# Olaparib versus vehicle: chromatin proteome of H2O2-treated human U2OS ARH3-knockout cells

U2OS cells lacking the ADP-ribosylhydrolase ARH3 were treated with the PARP inhibitor olaparib or DMSO and then exposed to hydrogen peroxide for 90 minutes before chromatin fractions were isolated. Loss of ARH3 keeps serine mono-ADP-ribosylation high after DNA damage, and olaparib blocks its synthesis by PARP1/2. The comparison therefore shows which chromatin associations depend on PARP activity and mono-ADP-ribose.

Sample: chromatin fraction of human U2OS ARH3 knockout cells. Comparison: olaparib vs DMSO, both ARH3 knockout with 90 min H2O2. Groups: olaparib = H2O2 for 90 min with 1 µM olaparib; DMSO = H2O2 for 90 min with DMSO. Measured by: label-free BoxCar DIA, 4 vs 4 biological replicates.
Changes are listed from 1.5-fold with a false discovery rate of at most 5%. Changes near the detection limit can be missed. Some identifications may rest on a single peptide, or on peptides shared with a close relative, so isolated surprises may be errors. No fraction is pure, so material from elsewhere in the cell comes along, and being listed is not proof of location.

Of 4101 proteins tested, 100 were higher and 64 lower in “olaparib” than in “DMSO”.

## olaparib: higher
CDKN1A Cyclin-dependent kinase inhibitor 1	5.1-fold
PPM1G Protein phosphatase 1G	4.2-fold
CCND3 G1/S-specific cyclin-D3	3.7-fold
SUMO2 Small ubiquitin-related modifier 2	3.4-fold
ASB3 Ankyrin repeat and SOCS box protein 3	3.4-fold
RNGTT mRNA-capping enzyme	3.4-fold
UBR5 E3 ubiquitin-protein ligase UBR5	3.4-fold
FTO Alpha-ketoglutarate-dependent dioxygenase FTO	3.1-fold
MYG1 MYG1 exonuclease	3-fold
CCNE1 G1/S-specific cyclin-E1	3-fold
IPO4 Importin-4	2.9-fold
HSF1 Heat shock factor protein 1	2.7-fold
USP5 Ubiquitin carboxyl-terminal hydrolase 5	2.7-fold
PFKM/PFKL/PFKP ATP-dependent 6-phosphofructokinase, muscle type	2.7-fold
PSTPIP2 Proline-serine-threonine phosphatase-interacting protein 2	2.5-fold
GHDC GH3 domain-containing protein	2.5-fold
PCGF5 Polycomb group RING finger protein 5	2.5-fold
KNL1 Outer kinetochore KNL1 complex subunit KNL1	2.4-fold
TSEN34 tRNA-splicing endonuclease subunit Sen34	2.4-fold
PARP2 Poly [ADP-ribose] polymerase 2	2.2-fold
AFF4 AF4/FMR2 family member 4	2.2-fold
PMS2 Mismatch repair endonuclease PMS2	2.2-fold
SHCBP1 SHC SH2 domain-binding protein 1	2.1-fold
GMPS GMP synthase [glutamine-hydrolyzing]	2.1-fold
HPF1 Histone PARylation factor 1	2.1-fold
SAAL1 Protein SAAL1	2.1-fold
BRAT1 Integrator complex assembly factor BRAT1	2.1-fold
USP11/USP15 Ubiquitin carboxyl-terminal hydrolase 11	2.1-fold
DTL Denticleless protein homolog	2.1-fold
CDK6 Cyclin-dependent kinase 6	2.1-fold
BUB1 Mitotic checkpoint serine/threonine-protein kinase BUB1	2.1-fold
TRIM22 E3 ubiquitin-protein ligase TRIM22	2-fold
SGO2 Shugoshin 2	2-fold
TRIM33 E3 ubiquitin-protein ligase TRIM33	2-fold
PIAS4 E3 SUMO-protein ligase PIAS4	2-fold
ECT2 Protein ECT2	2-fold
POLD3 DNA polymerase delta subunit 3	1.9-fold
CRYAB Alpha-crystallin B chain	1.9-fold
NSUN2 RNA cytosine C(5)-methyltransferase NSUN2	1.9-fold
KIF18A Kinesin-like protein KIF18A	1.9-fold
RBM12 RNA-binding protein 12	1.9-fold
PSMD14 26S proteasome non-ATPase regulatory subunit 14	1.9-fold
DNAJB4 DnaJ homolog subfamily B member 4	1.9-fold
KDM5C Lysine-specific demethylase 5C	1.8-fold
HSPB1 Heat shock protein beta-1	1.8-fold
MEMO1 Protein MEMO1	1.8-fold
PRAME Melanoma antigen preferentially expressed in tumors	1.8-fold
PPP4R2 Serine/threonine-protein phosphatase 4 regulatory subunit 2	1.8-fold
PSME4 Proteasome activator complex subunit 4	1.8-fold
PSMD1 26S proteasome non-ATPase regulatory subunit 1	1.8-fold
PARP1 Poly [ADP-ribose] polymerase 1	1.8-fold
QSER1 Glutamine and serine-rich protein 1	1.8-fold
JMJD6 Bifunctional arginine demethylase and lysyl-hydroxylase JMJD6	1.8-fold
MED10 Mediator of RNA polymerase II transcription subunit 10	1.8-fold
UBAP2 Ubiquitin-associated protein 2	1.8-fold
RBM33 RNA-binding protein 33	1.8-fold
CHCHD3 MICOS complex subunit MIC19	1.7-fold
SMTN Smoothelin	1.7-fold
ZBTB1 Zinc finger and BTB domain-containing protein 1	1.7-fold
DNM1 Dynamin-1	1.7-fold
PGM5 Phosphoglucomutase-like protein 5	1.7-fold
PSMB6 Proteasome subunit beta type-6	1.7-fold
SKP2 S-phase kinase-associated protein 2	1.7-fold
CAD Multifunctional protein CAD	1.7-fold
PSMD13 26S proteasome non-ATPase regulatory subunit 13	1.6-fold
CCNA2 Cyclin-A2	1.6-fold
MSH6 DNA mismatch repair protein Msh6	1.6-fold
GPRC5A Retinoic acid-induced protein 3	1.6-fold
SENP3 Sentrin-specific protease 3	1.6-fold
PSMC5 26S proteasome regulatory subunit 8	1.6-fold
BAG3 BAG family molecular chaperone regulator 3	1.6-fold
RRM2B Ribonucleoside-diphosphate reductase subunit M2 B	1.6-fold
PSMD4 26S proteasome non-ATPase regulatory subunit 4	1.6-fold
WDHD1 WD repeat and HMG-box DNA-binding protein 1	1.6-fold
IRF2BP2 Interferon regulatory factor 2-binding protein 2	1.6-fold
ANLN Anillin	1.6-fold
CDK2 Cyclin-dependent kinase 2	1.6-fold
PSMD3 26S proteasome non-ATPase regulatory subunit 3	1.6-fold
ZNF574 Zinc finger protein 574	1.6-fold
MPST 3-mercaptopyruvate sulfurtransferase	1.6-fold
RFC1 Replication factor C subunit 1	1.6-fold
DYNC1I2 Cytoplasmic dynein 1 intermediate chain 2	1.6-fold
PSMD12 26S proteasome non-ATPase regulatory subunit 12	1.6-fold
RNH1 Ribonuclease inhibitor	1.6-fold
POLD1 DNA polymerase delta catalytic subunit	1.6-fold
RPL21 Large ribosomal subunit protein eL21	1.6-fold
PSMD11 26S proteasome non-ATPase regulatory subunit 11	1.5-fold
NOSIP Nitric oxide synthase-interacting protein	1.5-fold
AGO2 Protein argonaute-2	1.5-fold
UBE2S Ubiquitin-conjugating enzyme E2 S	1.5-fold
NMD3 60S ribosomal export protein NMD3	1.5-fold
PSMC2 26S proteasome regulatory subunit 7	1.5-fold
ELL RNA polymerase II elongation factor ELL	1.5-fold
ICE1 Little elongation complex subunit 1	1.5-fold
PSMD2 26S proteasome non-ATPase regulatory subunit 2	1.5-fold
MED12 Mediator of RNA polymerase II transcription subunit 12	1.5-fold
PSMC6 26S proteasome regulatory subunit 10B	1.5-fold
MLH1 DNA mismatch repair protein Mlh1	1.5-fold
GPC6 Glypican-6	1.5-fold
ZNF451 E3 SUMO-protein ligase ZNF451	1.5-fold

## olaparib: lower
EGR2 E3 SUMO-protein ligase EGR2	6.6-fold
H2AC21 Histone H2A type 2-B	4.4-fold
LRPAP1 Alpha-2-macroglobulin receptor-associated protein	3.8-fold
COX6B1 Cytochrome c oxidase subunit 6B1	3.1-fold
LAMB1 Laminin subunit beta-1	2.8-fold
ZNF658B/ZNF658 Zinc finger protein 658B	2.8-fold
MRC2 C-type mannose receptor 2	2.8-fold
ACADSB Short/branched chain specific acyl-CoA dehydrogenase, mitochondrial	2.6-fold
PARP9 Protein mono-ADP-ribosyltransferase PARP9	2.6-fold
DTX3L E3 ubiquitin-protein ligase DTX3L	2.6-fold
ABHD11 sn-1-specific diacylglycerol lipase ABHD11	2.6-fold
FOS Protein c-Fos	2.5-fold
HSD17B10 3-hydroxyacyl-CoA dehydrogenase type-2	2.5-fold
GSTO1 Glutathione S-transferase omega-1	2.5-fold
HIBCH 3-hydroxyisobutyryl-CoA hydrolase, mitochondrial	2.4-fold
VKORC1L1 Vitamin K epoxide reductase complex subunit 1-like protein 1	2.4-fold
ATP2B4 Plasma membrane calcium-transporting ATPase 4	2.4-fold
MACROD1 ADP-ribose glycohydrolase MACROD1	2.3-fold
ZNF22 Zinc finger protein 22	2.3-fold
EGR1 Early growth response protein 1	2.2-fold
EMC10 ER membrane protein complex subunit 10	2.2-fold
MYO1D Unconventional myosin-Id	2.1-fold
REPS1 RalBP1-associated Eps domain-containing protein 1	2.1-fold
HDHD5 Haloacid dehalogenase-like hydrolase domain-containing 5	2.1-fold
RNF114 E3 ubiquitin-protein ligase RNF114	2-fold
ZNF404/ZNF420 Zinc finger protein 404	2-fold
RRAS2 Ras-related protein R-Ras2	1.9-fold
ATP5F1E/ATP5F1EP2 ATP synthase F(1) complex subunit epsilon, mitochondrial	1.9-fold
TBC1D24 TBC1 domain family member 24	1.9-fold
RHOT1 Mitochondrial Rho GTPase 1	1.9-fold
TMX3 Protein disulfide-isomerase TMX3	1.9-fold
GNG5 Guanine nucleotide-binding protein G(I)/G(S)/G(O) subunit gamma-5	1.9-fold
CRYZ Quinone oxidoreductase	1.8-fold
ALDH5A1 Succinate-semialdehyde dehydrogenase, mitochondrial	1.8-fold
PPIC Peptidyl-prolyl cis-trans isomerase C	1.8-fold
PPIL3 Peptidyl-prolyl cis-trans isomerase-like 3	1.8-fold
TBCB Tubulin-folding cofactor B	1.7-fold
BCL11B B-cell lymphoma/leukemia 11B	1.7-fold
TOMM22 Mitochondrial import receptor subunit TOM22 homolog	1.7-fold
GFUS GDP-L-fucose synthase	1.6-fold
HOMER3 Homer protein homolog 3	1.6-fold
PARP14 Protein mono-ADP-ribosyltransferase PARP14	1.6-fold
NME2 Nucleoside diphosphate kinase B	1.6-fold
ZNF581 Zinc finger protein 581	1.6-fold
ADAM17 Disintegrin and metalloproteinase domain-containing protein 17	1.6-fold
MYDGF Myeloid-derived growth factor	1.6-fold
SCRN1 Secernin-1	1.6-fold
MNDA Myeloid cell nuclear differentiation antigen	1.6-fold
STEEP1 STING ER exit protein	1.6-fold
NKAP NF-kappa-B-activating protein	1.6-fold
DPYSL2 Dihydropyrimidinase-related protein 2	1.6-fold
GLO1 Lactoylglutathione lyase	1.5-fold
PRDX3 Thioredoxin-dependent peroxide reductase, mitochondrial	1.5-fold
PCYOX1 Prenylcysteine oxidase 1	1.5-fold
RRAS/RRAS2 Ras-related protein R-Ras	1.5-fold
DSN1 Kinetochore-associated protein DSN1 homolog	1.5-fold
TGFB1 Transforming growth factor beta-1 proprotein	1.5-fold
EPHX1 Epoxide hydrolase 1	1.5-fold
BMP2K BMP-2-inducible protein kinase	1.5-fold
EPB41 Protein 4.1	1.5-fold
FH Fumarate hydratase, mitochondrial	1.5-fold
SORBS2 Sorbin and SH3 domain-containing protein 2	1.5-fold
EPN2 Epsin-2	1.5-fold
LDHB L-lactate dehydrogenase B chain	1.5-fold

The ubiquitin ligases RNF114 and DTX3L with its partner PARP9 are lower on chromatin with olaparib, consistent with recruitment by mono-ADP-ribose. PARP1, PARP2 and HPF1 are higher, as expected from PARP trapping on DNA by the inhibitor. Raised p21 (CDKN1A) and cyclins D3 and E1 may reflect the prolonged inhibitor exposure.